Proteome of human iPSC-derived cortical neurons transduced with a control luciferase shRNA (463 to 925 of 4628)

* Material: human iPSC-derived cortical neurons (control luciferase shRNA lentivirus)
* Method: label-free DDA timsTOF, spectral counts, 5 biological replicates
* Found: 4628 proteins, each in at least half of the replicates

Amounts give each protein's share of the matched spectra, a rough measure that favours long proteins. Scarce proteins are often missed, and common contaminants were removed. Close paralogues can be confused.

gene,accession,share (%)
GPC2,Q8N158,0.047
DARS1,P14868,0.047
HNRNPH1,P31943,0.047
AMPD2,Q01433,0.047
LMNA,P02545,0.047
TPP2,P29144,0.047
PSMB4,P28070,0.047
PSMC6,P62333,0.047
PAK2,Q13177,0.047
OAT,P04181,0.047
FARSA,Q9Y285,0.047
GNAS,P63092,0.046
PPP2R5D,Q14738,0.046
SEPTIN3,Q9UH03,0.046
SLC25A5,P05141,0.046
SF3B2,Q13435,0.046
PRKCB,P05771,0.046
ATP6V1D,Q9Y5K8,0.046
PSMD4,P55036,0.046
UPF1,Q92900,0.046
ALDH5A1,P51649,0.046
AHCY,P23526,0.046
EIF4G1,Q04637,0.046
DHX30,Q7L2E3,0.046
PLCG1,P19174,0.045
AIFM1,O95831,0.045
UBE2O,Q9C0C9,0.045
HSPA12A,O43301,0.045
ALDH2,P05091,0.045
ATL1,Q8WXF7,0.045
USP24,Q9UPU5,0.045
IGF2BP1,Q9NZI8,0.045
ALDH7A1,P49419,0.045
GIT1,Q9Y2X7,0.045
SUGT1,Q9Y2Z0,0.045
DYNC1I1,O14576,0.045
PDIA6,Q15084,0.045
AKAP9,Q99996,0.045
DBNL,Q9UJU6,0.045
RAC1,P63000,0.045
ARHGDIA,P52565,0.045
H1-4,P10412,0.045
PITPNA,Q00169,0.045
ATP6V1H,Q9UI12,0.045
ADH5,P11766,0.044
PHGDH,O43175,0.044
IPO5,O00410,0.044
EDIL3,O43854,0.044
FAM169A,Q9Y6X4,0.044
CCAR2,Q8N163,0.044
LRRC47,Q8N1G4,0.044
DDAH1,O94760,0.044
STX1A,Q16623,0.044
VDAC3,Q9Y277,0.043
SNX4,O95219,0.043
GPRIN1,Q7Z2K8,0.043
CTNND2,Q9UQB3,0.043
VAMP2,P63027,0.043
IARS2,Q9NSE4,0.043
PLXNA3,P51805,0.043
ATP8A2,Q9NTI2,0.043
WDR37,Q9Y2I8,0.043
DLG2,Q15700,0.043
SEC23A,Q15436,0.043
SHTN1,A0MZ66,0.043
BIN1,O00499,0.043
COPG1,Q9Y678,0.043
PTPN11,Q06124,0.043
PPIB,P23284,0.043
MAP2K2,P36507,0.043
ECHS1,P30084,0.043
DLAT,P10515,0.043
SEC31A,O94979,0.042
GDAP1,Q8TB36,0.042
CTNND1,O60716,0.042
RAB3B,P20337,0.042
CUL5,Q93034,0.042
TMPO,P42167,0.042
NAP1L4,Q99733,0.042
CS,O75390,0.042
MAOA,P21397,0.042
CNP,P09543,0.042
GLG1,Q92896,0.042
PCCB,P05166,0.042
PC,P11498,0.042
RAB3A,P20336,0.042
RPL7A,P62424,0.042
KARS1,Q15046,0.042
PARP1,P09874,0.042
MPP2,Q14168,0.042
EPB41,P11171,0.042
HNRNPC,P07910,0.041
ARHGEF12,Q9NZN5,0.041
RPLP0,P05388,0.041
NRCAM,Q92823,0.041
SMARCC2,Q8TAQ2,0.041
SLC8A1,P32418,0.041
CAPZA1,P52907,0.041
SMC3,Q9UQE7,0.041
ATP1B3,P54709,0.041
PSMD6,Q15008,0.041
CORO1C,Q9ULV4,0.041
PSMB5,P28074,0.041
AP1B1,Q10567,0.041
PSMB1,P20618,0.041
MAPK8IP3,Q9UPT6,0.041
SRC,P12931,0.041
VPS13C,Q709C8,0.041
HADHB,P55084,0.041
EIF4A3,P38919,0.041
ACTR2,P61160,0.041
PACS1,Q6VY07,0.041
LANCL2,Q9NS86,0.041
AKR1C1,Q04828,0.04
HMGCS1,Q01581,0.04
RDX,P35241,0.04
SLC9A6,Q92581,0.04
RPN2,P04844,0.04
NCDN,Q9UBB6,0.04
ATAT1,Q5SQI0,0.04
RAB3GAP1,Q15042,0.04
FLNA,P21333,0.04
TMED10,P49755,0.04
RANBP2,P49792,0.04
CALM1,P0DP23,0.04
PARK7,Q99497,0.04
SYN2,Q92777,0.04
CMAS,Q8NFW8,0.04
DAAM1,Q9Y4D1,0.04
HSD17B10,Q99714,0.04
AFG3L2,Q9Y4W6,0.039
PGM1,P36871,0.039
ARHGEF7,Q14155,0.039
AKR1B1,P15121,0.039
OSBPL8,Q9BZF1,0.039
PDXK,O00764,0.039
IPO7,O95373,0.039
SRP68,Q9UHB9,0.039
PFKL,P17858,0.039
BSN,Q9UPA5,0.039
EML4,Q9HC35,0.039
DNAJC6,O75061,0.039
SEPTIN2,Q15019,0.039
CSDE1,O75534,0.039
SLC2A1,P11166,0.039
DYNC1LI2,O43237,0.039
DLST,P36957,0.039
CAPZA2,P47755,0.039
UQCRC1,P31930,0.039
FAM171A2,A8MVW0,0.039
IGF2BP2,Q9Y6M1,0.038
ATP5F1C,P36542,0.038
PSMD13,Q9UNM6,0.038
CASKIN1,Q8WXD9,0.038
PRMT1,Q99873,0.038
RAPGEF2,Q9Y4G8,0.038
GTF2I,P78347,0.038
SRGAP2,O75044,0.038
ABLIM1,O14639,0.038
MTOR,P42345,0.038
NAGK,Q9UJ70,0.038
CRAT,P43155,0.038
VANGL2,Q9ULK5,0.038
DNAJA1,P31689,0.038
PPP1CA,P62136,0.038
LSM14B,Q9BX40,0.038
RALB,P11234,0.038
CNTNAP2,Q9UHC6,0.038
CRACD,Q6ZU35,0.038
HNRNPDL,O14979,0.038
CTSD,P07339,0.038
TXNL1,O43396,0.038
PDHA1,P08559,0.038
SAE1,Q9UBE0,0.038
C1QBP,Q07021,0.038
MACROH2A1,O75367,0.038
SF3B3,Q15393,0.038
NAMPT,P43490,0.038
PPP2R2A,P63151,0.038
SEPTIN5,Q99719,0.038
DCC,P43146,0.037
VAPA,Q9P0L0,0.037
CAPN1,P07384,0.037
SLC2A3,P11169,0.037
PPME1,Q9Y570,0.037
XPO7,Q9UIA9,0.037
SHMT2,P34897,0.037
SPECC1L,Q69YQ0,0.037
EIF2S1,P05198,0.037
ARL6IP5,O75915,0.037
ASS1,P00966,0.037
SLC6A17,Q9H1V8,0.037
GNL1,P36915,0.037
PRKCSH,P14314,0.037
EXOC4,Q96A65,0.037
PPP5C,P53041,0.037
OXSR1,O95747,0.037
MFN2,O95140,0.037
ECH1,Q13011,0.036
CCDC6,Q16204,0.036
RAB18,Q9NP72,0.036
MAPRE2,Q15555,0.036
PPIP5K2,O43314,0.036
CUL2,Q13617,0.036
APEH,P13798,0.036
CPE,P16870,0.036
PCDH1,Q08174,0.036
SLK,Q9H2G2,0.036
TXNRD1,Q16881,0.036
CNOT1,A5YKK6,0.036
APEX1,P27695,0.036
LRRC40,Q9H9A6,0.036
RIMS1,Q86UR5,0.036
CLCN6,P51797,0.036
PTBP2,Q9UKA9,0.036
PLXNA2,O75051,0.036
UBA6,A0AVT1,0.036
EDC4,Q6P2E9,0.036
PSMA7,O14818,0.035
ADAR,P55265,0.035
RCN2,Q14257,0.035
PITPNM1,O00562,0.035
AGL,P35573,0.035
LNPK,Q9C0E8,0.035
RPS3A,P61247,0.035
PRDX1,Q06830,0.035
GSN,P06396,0.035
PPP1R21,Q6ZMI0,0.035
ISLR2,Q6UXK2,0.035
DNAJA2,O60884,0.035
TANC2,Q9HCD6,0.035
H1-5,P16401,0.035
PDCD6IP,Q8WUM4,0.035
ATP9A,O75110,0.035
MARK3,P27448,0.035
WDR7,Q9Y4E6,0.035
NT5C2,P49902,0.034
SAMM50,Q9Y512,0.034
RAB5A,P20339,0.034
GSR,P00390,0.034
NUDC,Q9Y266,0.034
DHX15,O43143,0.034
RPS4X,P62701,0.034
ACSL3,O95573,0.034
WASHC2A,Q641Q2,0.034
SLC25A24,Q6NUK1,0.034
FGD4,Q96M96,0.034
GSS,P48637,0.034
EIF3L,Q9Y262,0.034
RACK1,P63244,0.034
LMAN2,Q12907,0.034
MYO6,Q9UM54,0.034
CD47,Q08722,0.034
HP1BP3,Q5SSJ5,0.034
ROCK2,O75116,0.034
SEPTIN9,Q9UHD8,0.034
QARS1,P47897,0.034
RTN3,O95197,0.034
IMPDH2,P12268,0.034
YLPM1,P49750,0.034
SRGAP1,Q7Z6B7,0.034
LSAMP,Q13449,0.033
FDFT1,P37268,0.033
SRRT,Q9BXP5,0.033
ECPAS,Q5VYK3,0.033
SEPTIN6,Q14141,0.033
SNCA,P37840,0.033
SDHA,P31040,0.033
DNAJC5,Q9H3Z4,0.033
EPS8,Q12929,0.033
GCN1,Q92616,0.033
ACADVL,P49748,0.033
GNAZ,P19086,0.033
NAP1L1,P55209,0.033
CAT,P04040,0.033
NDUFS2,O75306,0.033
RELCH,Q9P260,0.033
ATP2B2,Q01814,0.033
RPS27A,P62979,0.033
GET3,O43681,0.033
GNA13,Q14344,0.033
ARHGAP21,Q5T5U3,0.033
NLN,Q9BYT8,0.033
ST13,P50502,0.033
ASAH1,Q13510,0.033
PRDX5,P30044,0.033
RAP1B,P61224,0.033
NOMO2,Q5JPE7,0.033
SCN2A,Q99250,0.033
VPS26A,O75436,0.032
EEF1A2,Q05639,0.032
MMUT,P22033,0.032
WARS1,P23381,0.032
GPD2,P43304,0.032
CADM2,Q8N3J6,0.032
RHOT1,Q8IXI2,0.032
SPCS2,Q15005,0.032
UBAP2L,Q14157,0.032
SLC17A6,Q9P2U8,0.032
RAN,P62826,0.032
COPS2,P61201,0.032
ARFGEF1,Q9Y6D6,0.032
NF1,P21359,0.032
DHRS7,Q9Y394,0.032
PEPD,P12955,0.032
CYRIB,Q9NUQ9,0.032
UNC13A,Q9UPW8,0.032
FUS,P35637,0.032
HRAS,P01112,0.032
UGP2,Q16851,0.032
RABGAP1,Q9Y3P9,0.032
PCSK1,P29120,0.032
EPB41L3,Q9Y2J2,0.032
PITHD1,Q9GZP4,0.032
ISYNA1,Q9NPH2,0.032
SH3GL1,Q99961,0.032
PACSIN2,Q9UNF0,0.032
NIPSNAP1,Q9BPW8,0.031
GNA11,P29992,0.031
DDX3X,O00571,0.031
PITRM1,Q5JRX3,0.031
SCFD1,Q8WVM8,0.031
HACD3,Q9P035,0.031
NME1,P15531,0.031
YKT6,O15498,0.031
GNAI1,P63096,0.031
HDGFL3,Q9Y3E1,0.031
RAB6A,P20340,0.031
CACNA2D2,Q9NY47,0.031
GAPVD1,Q14C86,0.031
FDPS,P14324,0.031
PA2G4,Q9UQ80,0.031
TIMM44,O43615,0.031
SRP54,P61011,0.031
MTDH,Q86UE4,0.031
FLOT1,O75955,0.031
SART3,Q15020,0.031
RFTN1,Q14699,0.031
SMS,P52788,0.031
HAGH,Q16775,0.031
GART,P22102,0.031
IDH3B,O43837,0.031
VPS26B,Q4G0F5,0.031
NAA15,Q9BXJ9,0.031
EIF3CL,B5ME19,0.031
PHYHIPL,Q96FC7,0.031
DIAPH1,O60610,0.031
PANK4,Q9NVE7,0.031
GSK3B,P49841,0.031
PRKCE,Q02156,0.031
BAIAP3,O94812,0.03
SYN3,O14994,0.03
PRMT5,O14744,0.03
PTPRF,P10586,0.03
CORO1A,P31146,0.03
COPG2,Q9UBF2,0.03
ACAT1,P24752,0.03
CLPTM1,O96005,0.03
ACSL4,O60488,0.03
IQSEC1,Q6DN90,0.03
INPP4A,Q96PE3,0.03
PSMA3,P25788,0.03
SLC25A11,Q02978,0.03
IMPA1,P29218,0.03
RO60,P10155,0.03
NRP2,O60462,0.03
PIP4K2B,P78356,0.03
MAGI1,Q96QZ7,0.03
DNM2,P50570,0.03
MBLAC2,Q68D91,0.03
DNAJB11,Q9UBS4,0.03
TENM3,Q9P273,0.03
ESYT1,Q9BSJ8,0.03
TSC2,P49815,0.03
TMED2,Q15363,0.03
ARFGEF3,Q5TH69,0.03
PPP3CB,P16298,0.03
PAICS,P22234,0.03
ALDH9A1,P49189,0.03
PDE2A,O00408,0.03
KLC2,Q9H0B6,0.03
AHCYL1,O43865,0.029
CUL1,Q13616,0.029
NPLOC4,Q8TAT6,0.029
SLIT1,O75093,0.029
SEL1L,Q9UBV2,0.029
TBCD,Q9BTW9,0.029
RPL4,P36578,0.029
SLC7A5,Q01650,0.029
PPP2R5E,Q16537,0.029
ABHD10,Q9NUJ1,0.029
ATP5PO,P48047,0.029
AHSA1,O95433,0.029
CORO1B,Q9BR76,0.029
TRIM3,O75382,0.029
SMARCA4,P51532,0.029
PSMA2,P25787,0.029
GABRA3,P34903,0.029
GGH,Q92820,0.029
KIF3A,Q9Y496,0.029
ATAD3A,Q9NVI7,0.029
GAA,P10253,0.029
MICAL3,Q7RTP6,0.029
DOCK3,Q8IZD9,0.029
TNIK,Q9UKE5,0.029
PPM1B,O75688,0.029
SARM1,Q6SZW1,0.029
ATP13A1,Q9HD20,0.029
PPP1R7,Q15435,0.029
BSG,P35613,0.028
G3BP2,Q9UN86,0.028
PSAT1,Q9Y617,0.028
TMEM30A,Q9NV96,0.028
RAB21,Q9UL25,0.028
OCRL,Q01968,0.028
HIP1,O00291,0.028
SCAI,Q8N9R8,0.028
EPHA4,P54764,0.028
PDXP,Q96GD0,0.028
AP2S1,P53680,0.028
GMPS,P49915,0.028
TNKS1BP1,Q9C0C2,0.028
NAPB,Q9H115,0.028
ACAA2,P42765,0.028
PLCL2,Q9UPR0,0.028
PCBP1,Q15365,0.028
RPS2,P15880,0.028
KCTD12,Q96CX2,0.028
ARCN1,P48444,0.028
PLPPR3,Q6T4P5,0.028
RPL3,P39023,0.028
PLD3,Q8IV08,0.028
ABCD3,P28288,0.028
NIPSNAP3A,Q9UFN0,0.028
ARF3,P61204,0.028
ELAVL4,P26378,0.028
IGF2R,P11717,0.028
SNRPD2,P62316,0.028
VPS50,Q96JG6,0.028
CTPS1,P17812,0.028
ZNF638,Q14966,0.028
VAC14,Q08AM6,0.028
HGS,O14964,0.028
GABRB3,P28472,0.028
PFN1,P07737,0.028
UBE3A,Q05086,0.028
RPL5,P46777,0.028
MYCBP2,O75592,0.028
GOLGB1,Q14789,0.028
TAOK1,Q7L7X3,0.028
WNK2,Q9Y3S1,0.028
ATP2B4,P23634,0.028
DCLK2,Q8N568,0.028
MAP2K4,P45985,0.028
DDOST,P39656,0.027
MARK1,Q9P0L2,0.027
IGSF3,O75054,0.027
CDK5,Q00535,0.027
RAB5C,P51148,0.027
RAPH1,Q70E73,0.027
SEC22B,O75396,0.027
ERO1A,Q96HE7,0.027
EXOC7,Q9UPT5,0.027